== CSNK2B Casein kinase II subunit beta in Macaca fascicularis ==

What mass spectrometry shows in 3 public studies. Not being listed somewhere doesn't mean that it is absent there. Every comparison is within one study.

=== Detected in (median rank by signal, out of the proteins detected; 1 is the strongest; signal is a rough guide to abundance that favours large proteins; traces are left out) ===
- sperm [rank 420 of 1500 (1 study)]
- cerebral cortex [rank 2600 of 5300 (1 study)]

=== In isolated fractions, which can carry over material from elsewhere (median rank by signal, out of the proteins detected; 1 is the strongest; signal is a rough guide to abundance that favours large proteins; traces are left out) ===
- cerebral cortex, synaptosomes [rank 1500 of 7900 (1 study)]